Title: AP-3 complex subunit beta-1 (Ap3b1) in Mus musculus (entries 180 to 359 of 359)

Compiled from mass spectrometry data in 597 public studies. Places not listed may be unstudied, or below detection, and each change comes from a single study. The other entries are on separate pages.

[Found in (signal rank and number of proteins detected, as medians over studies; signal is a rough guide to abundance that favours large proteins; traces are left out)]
bone marrow pro/pre-B cells — no. 1600 of 4200 (1 study)
activated splenocytes — no. 1700 of 5000 (1 study)
hepatoma cells — no. 2300 of 8600 (1 study)
spermatogonia — no. 1900 of 5900 (2 studies, 1600 to 2200)
leukemia stem cells — no. 1900 of 6100 (2 studies, 1600 to 2200)
Hoxb8 progenitor cells — no. 1700 of 4800 (1 study)
primary myoblasts — no. 1800 of 5000 (2 studies, 1200 to 2400)
circle of Willis — no. 1600 of 4000 (1 study)
back skin — no. 1600 of 3600 (1 study)
jejunum — no. 1900 of 5400 (3 studies, 1400 to 2100)
AML12 cells — no. 1700 of 4100 (3 studies, 1300 to 1800)
round spermatids — no. 2100 of 6100 (2 studies, 1400 to 2700)
heart — no. 1800 of 4700 (20 studies, middle half 1300 to 2400)
lens fiber cells — no. 1300 of 2400 (1 study)
aortic root — no. 1300 of 2400 (1 study)
brain endothelial cells — no. 1800 of 4300 (5 studies, 1200 to 2500)
heart left ventricle — no. 1900 of 5000 (3 studies, 900 to 2300)
oocytes — no. 1700 of 3700 (3 studies, 1700 to 1800)
naive CD4+ T cells — no. 1700 of 3800 (3 studies, 1600 to 1900)
GT1-7 cells — no. 1700 of 3700 (1 study)
hematopoietic progenitor cells — no. 2200 of 6600 (1 study)
pancreatic islets — no. 2300 of 7200 (4 studies, 1600 to 3200)
BMA3.1A7 cells — no. 2100 of 5500 (1 study)
cortical cultures — no. 1800 of 4200 (1 study)
pancreatic cancer cells — no. 2400 of 7100 (1 study)
right ventricle — no. 2000 of 4900 (3 studies, 1800 to 2600)
cecum — no. 1800 of 4200 (1 study)
soleus muscle — no. 2000 of 4900 (4 studies, 1300 to 2700)
intestine — no. 2500 of 7600 (3 studies, 1600 to 3000)
J774A.1 cells — no. 2200 of 5900 (1 study)
MIN6 cells — no. 2200 of 5600 (2 studies, 1200 to 3100)
prostate — no. 1600 of 3100 (2 studies)
NCU10K cells — no. 1700 of 3600 (1 study)
cortical cultures (Mus musculus with Human alphaherpesvirus 1) — no. 1900 of 4100 (1 study)
C2C12 myotubes — no. 1800 of 3800 (3 studies, 420 to 1800)
kidney (Mus musculus with Mouse kidney parvovirus) — no. 1300 of 2100 (1 study)
striatum — no. 2300 of 6100 (6 studies, 1800 to 4000)
sciatic nerve — no. 2200 of 5800 (4 studies, 1600 to 2700)
aorta — no. 2000 of 4600 (2 studies)
muscle — no. 1800 of 3500 (2 studies, 1300 to 2200)
Pfa1 embryonic fibroblasts — no. 1600 of 2800 (1 study)
2-cell embryo — no. 1400 of 2200 (1 study)
intestinal crypts — no. 1900 of 3800 (2 studies, 1200 to 2500)
brown adipose tissue — no. 2100 of 4600 (9 studies, middle half 1700 to 2300)
cortical neurons — no. 2300 of 5800 (6 studies, 1600 to 3600)
small intestine epithelium — no. 2000 of 4200 (2 studies)
left ventricle — no. 2100 of 4900 (4 studies, 1800 to 2500)
cortical neurons (Mus musculus with West Nile virus) — no. 2200 of 4800 (1 study)
1-cell embryo — no. 1500 of 2500 (1 study)
neural stem cells — no. 2000 of 4000 (3 studies, 1600 to 2100)
tendon — no. 1900 of 3600 (1 study)
astrocytes — no. 2600 of 6800 (2 studies, 1400 to 3800)
midbrain — no. 2300 of 5100 (1 study)
T-cell blasts — no. 2100 of 4100 (1 study)
primary neurons — no. 3100 of 9200 (1 study)
intestinal epithelial cells — no. 2800 of 7300 (1 study)
thalamus — no. 3100 of 8800 (1 study)
RAW264.7 cells (Mus musculus with Streptococcus suis) — no. 1700 of 2800 (1 study)
superior mesenteric artery — no. 1600 of 2400 (1 study)
activated T cells — no. 1600 of 2300 (1 study)
granulosa cells — no. 1900 of 3200 (1 study)
marginal zone B cells — no. 2300 of 4900 (1 study)
splenic marginal zone B cells — no. 2300 of 4900 (1 study)
small cell lung cancer cells — no. 2500 of 5700 (1 study)
cortical GFP-negative cells — no. 1900 of 3200 (1 study)
skeletal muscle — no. 2900 of 7500 (2 studies, 2600 to 3200)
Y1 cells — no. 2000 of 3400 (1 study)
saliva — no. 1800 of 2700 (1 study)
fetal liver HSPCs — no. 2100 of 3800 (1 study)
cerebral cortex — no. 2800 of 6700 (6 studies, 1700 to 4600)
sperm — no. 2300 of 4600 (2 studies, 1600 to 3000)
inhibitory forebrain neurons — no. 2100 of 3800 (1 study)
brain — no. 2700 of 6100 (23 studies, middle half 2300 to 3400)
muscle-tendon junction — no. 2100 of 3400 (1 study)
CGR8 cells — no. 2800 of 6000 (1 study)
hippocampus — no. 2700 of 5500 (18 studies, middle half 2300 to 3700)
forearm bone — no. 3000 of 6400 (1 study)
calvaria — no. 2600 of 4600 (1 study)
pancreatic cancer organoids — no. 2800 of 5100 (1 study)
nucleus accumbens — no. 2900 of 5400 (1 study)
neuroblastoma tumor — no. 3700 of 8200 (2 studies, 2900 to 4400)
embryonic cerebral cortex — no. 3200 of 6200 (2 studies, 3000 to 3500)
cortico-hippocampal neurons — no. 2600 of 3800 (1 study)
induced regulatory T cells — no. 2600 of 3800 (1 study)
pelvis — no. 3300 of 6100 (1 study)
hypothalamus — no. 3500 of 6700 (4 studies, 2000 to 4300)
femur — no. 3400 of 6200 (1 study)
prefrontal cortex — no. 3500 of 6300 (2 studies, 2700 to 4300)
forebrain excitatory neurons — no. 3000 of 4700 (1 study)
retina — no. 3500 of 6100 (5 studies, 2600 to 5100)
cerebellum — no. 3700 of 6700 (4 studies, 2700 to 4300)
mammary xenograft tumor (Homo sapiens with Mus musculus) — no. 4100 of 8100 (1 study)
quadriceps muscle — no. 3100 of 4700 (2 studies, 2800 to 3500)
neural retina — no. 3700 of 6200 (2 studies, 3500 to 3900)
cortex — no. 4000 of 6700 (1 study)

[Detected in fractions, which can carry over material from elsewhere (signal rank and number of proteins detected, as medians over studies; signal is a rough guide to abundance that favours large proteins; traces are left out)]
astrocytes, culture medium — no. 230 of 3400 (1 study)
primary myoblasts, cytoplasm — no. 300 of 3800 (1 study)
heart, membranes — no. 260 of 2700 (1 study)
brain, RNA-bound proteins (XRNAX) — no. 150 of 670 (1 study)
B16-F10 cells, protein aggregates — no. 290 of 1400 (1 study)
MC3T3-E1 cells, matrix vesicles — no. 320 of 1600 (1 study)
MH-S cells, extracellular vesicles — no. 670 of 4300 (1 study)
tail tendon, soluble fraction — no. 550 of 2600 (1 study)
embryonic fibroblasts, membranes — no. 750 of 3700 (1 study)
dermal microvascular endothelial cells, extracellular vesicles — no. 750 of 3300 (1 study)
lung, extracellular vesicles — no. 790 of 3600 (1 study)
intestinal organoids, mitochondria — no. 710 of 2700 (1 study)
C2C12 cells, cytoplasm — no. 1200 of 6900 (1 study)
brown adipose tissue, mitochondria — no. 980 of 4300 (1 study)
heart left ventricle, soluble fraction — no. 930 of 3800 (1 study)
pancreas, soluble fraction — no. 970 of 4000 (1 study)
bone marrow, cytoplasm — no. 1300 of 7300 (1 study)
GT1-7 cells, light organelle pellet — no. 980 of 3500 (1 study)
brain endothelial cells, extracellular vesicles — no. 1200 of 4900 (1 study)
bone marrow neutrophils, neutrophil extracellular traps — no. 1200 of 4600 (1 study)
liver, cytoplasm — no. 1500 of 6600 (1 study)
brain microvessels, microvascular fragments — no. 1900 of 9100 (1 study)
small intestinal epithelial cells, cytosol — no. 1400 of 4900 (1 study)
lung, nuclear extract — no. 1700 of 7400 (1 study)
stem cells, chromatin — no. 1400 of 4600 (1 study)
kidney, nuclear extract — no. 1800 of 7200 (1 study)
liver, nuclear extract — no. 1900 of 6500 (1 study)
gonadal white adipocytes, culture medium — no. 2000 of 6900 (1 study)
hippocampus, cytosol — no. 2200 of 7800 (1 study)
bone marrow, membranes — no. 2400 of 8500 (1 study)
striatum, synaptosomes — no. 2300 of 7800 (1 study)

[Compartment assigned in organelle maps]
cytoplasm — liver

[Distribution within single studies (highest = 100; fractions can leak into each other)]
kidney 100, liver 70, brain 31
thymus 100, spleen 81, lung 63, kidney 34
cultured microglia 100, BV-2 cells 47, microglia 32
kidney 100, liver 83, brain 48
lung 100, stomach 83, spleen 76, kidney 76, down to heart 31
fractions of neural stem cells: cytosol 100, whole 90, nucleus 36
fractions of 4T1 cells: 2800 g pellet 100, large extracellular vesicles 81, blebbisomes 65, small extracellular vesicles 41, down to motile vesicles 7

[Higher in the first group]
Compound 27 Elovl1 inhibitor (5 days) vs vehicle, in cytoplasmic fraction of bone marrow cells from INR leukemic mice co-cultured with bone marrow endothelial cells: 1.5-fold (n=3)
Compound 27 Elovl1 inhibitor (7 days) vs vehicle, in membrane fraction of bone marrow cells from INR leukemic mice co-cultured with bone marrow endothelial cells: 2-fold (n=3)
lysolecithin lesion at 7 dpi vs no injection, in corpus callosum of mice: 1.9-fold (n=4)
lysolecithin lesion at 14 dpi vs no injection, in corpus callosum of mice: 2.1-fold (n=5)
8 weeks high-fat diet vs 8 weeks regular chow, in epididymal visceral white adipose tissue of mice: 2.2-fold (n=5)
day 4 neutrophils vs day 0 progenitors, control cells, in neutrophils differentiated from mouse Hoxb8 cells for 4 days vs mouse Hoxb8 cell-derived progenitors, before differentiation: 1.8-fold (n=3)
differentiated enterocyte-like state (Wnt inhibition with IWP-2) vs crypt-like state (Wnt stimulation with CHIR99021), in mini-gut organoids grown from mouse Lgr5+ intestinal stem cells in Matrigel: 1.5-fold (n=3)
ethanol vs untreated, in wild-type cells, in mouse kidney medullary (KM) cells: 1.7-fold (n=3)
ethanol vs untreated, in Bbs4 knockout cells, in mouse kidney medullary (KM) cells: 1.8-fold (n=3)
SEKI melanoma xenograft cachexia vs tumour-free controls, females, in liver of BALB/c nude mice: 1.3-fold (n=2)
postnatal day 5 vs day 2, in oocytes isolated from mouse ovaries: 1.7-fold (n=6)
human aromatase overexpression (AROM+) vs wild type, in testis of 11-month-old male mice: 1.7-fold (n=3)

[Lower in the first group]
LPS + IL-4 stimulation vs naive, in primary B cells from mouse lymph nodes, activated in culture: 2.4-fold (n=3)
anti-IgM + anti-CD40 (40 h) vs naive, in B cells purified from lymph nodes of adult C57BL/6 mice: 1.7-fold (n=3)
CpG ODN 1668 vs vehicle control, in CD8+ T cells from mouse spleen expanded ex vivo: 1.6-fold (n=5)
wild-type C. rodentium-attached cells (6 dpi) vs uninfected, in EpCAM+ colonic epithelial cells sorted from distal colon of C57BL/6 mice: 1.7-fold (n=3)
CRM12 C. rodentium-attached cells (6 dpi) vs uninfected, in EpCAM+ colonic epithelial cells sorted from distal colon of C57BL/6 mice: 1.7-fold (n=3)
epiblast-like stem cells (72 h) vs 2iL ground state, in mouse E14Tg2a embryonic stem cells: 1.8-fold (n=3)
LPS (6 h) vs untreated, in MARCKS knockout cells, in immortalized mouse macrophages with CRISPR MARCKS knockout: 1.7-fold (n=3)
day 21 vs day 7 of osteogenic differentiation, in matrix vesicles isolated from extracellular matrix of MC3T3-E1 mouse osteoblast cultures: 1.5-fold (n=3)
E15.5 vs E14, in neocortex lysate of CD-1 mice: 1.9-fold (n=3)
P0 vs E17, in neocortex lysate of CD-1 mice: 2-fold (n=3)
IFN-γ activation vs resting, in phagosomes isolated from RAW264.7 mouse macrophages: 2-fold (n=3)

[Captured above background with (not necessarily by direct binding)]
astrocyte TurboID endfoot pull-down vs tdTomato control pull-down, both PBS-injected, in streptavidin pull-downs of biotinylated proteins from isolated cortical blood vessels of adult mice with astrocyte-specific AAV expression: quantified only in TurboID PBS (n=3)
astrocyte TurboID endfoot pull-down vs tdTomato control pull-down, both LPS-injected, in streptavidin pull-downs of biotinylated proteins from isolated cortical blood vessels of adult mice with astrocyte-specific AAV expression: quantified only in TurboID LPS (n=3)
CD5-OST pull-down vs wild-type control pull-down, anti-CD3 and anti-CD4 stimulation for 120 s, in Strep-Tactin pull-downs from short-term expanded primary CD4+ T cells of mice: 6.5-fold (n=3)
CD5-OST pull-down vs wild-type control pull-down, anti-CD3 and anti-CD4 stimulation for 300 s, in Strep-Tactin pull-downs from short-term expanded primary CD4+ T cells of mice: quantified only in CD5 300 s (n=3)
AP-2 alpha immunoprecipitation vs control IgG immunoprecipitation, in anti-AP-2 alpha and control IgG immunoprecipitates from cerebellum of 8-week-old wild-type mice: quantified only in AP-2 alpha IP (n=4)

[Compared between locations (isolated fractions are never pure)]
MoVes vs small EVs, in extracellular vesicles from mouse 4T1 breast cancer cells: 5.3-fold lower (n=3)
MoVes vs large EVs, in extracellular vesicles from mouse 4T1 breast cancer cells: 13-fold lower (n=3)
brain capillary fraction vs whole brain lysate, in Mus musculus: 2.6-fold higher (n=4)
isolated brain endothelial cells vs full brain tissue, in Mus musculus: 3.3-fold higher (n=4)
kidney vs brain, in Mus musculus: 3.2-fold higher (n=2)
kidney vs brain, in Mus musculus: 2-fold higher (n=2)
liver vs brain, in Mus musculus: 2.3-fold higher (n=2)
liver vs brain, in Mus musculus: 1.7-fold higher (n=2)
lung vs kidney, in Mus musculus: 1.7-fold higher (n=3)
nucleus vs whole cell input, in mouse neural stem cells: 2.4-fold lower (n=4)
nucleus vs cytosol, in mouse neural stem cells: 2.8-fold lower (n=4)
epithelial cell-enriched fraction vs whole jejunum tissue, in Mus musculus: 1.7-fold lower (n=9)
exosomes vs parental cell lysate, in Mus musculus T-cell blasts: 1.9-fold lower (n=3)
CD8+ vs CD4+ T-cell blast lysate, in Mus musculus T-cell blasts: 1.5-fold higher (n=3)

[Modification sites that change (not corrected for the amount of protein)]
S276 phosphorylation (Q9Z1T1): dexamethasone vs untreated, both unstimulated, in mouse 3T3-L1 adipocytes differentiated in culture: 1.8-fold lower (n=4)
S276 phosphorylation (Q9Z1T1): 32 °C vs 37 °C, both in 350 mOsm/l medium, in quiescent primary lung fibroblasts from mice, grown to confluence in culture: 1.6-fold higher (n=2)
S610 phosphorylation (Q9Z1T1): MEK inhibitor vs DMSO, in mouse Ba/F3 pro-B cells expressing JAK2 V617F: quantified only in DMSO (n=4)
S610 phosphorylation (Q9Z1T1): HBSS starvation (1 h) vs fed DMEM, in ULK1-re-expressing cells, in ULK1/ULK2 double knockout mouse embryonic fibroblasts: 1.6-fold higher (n=5)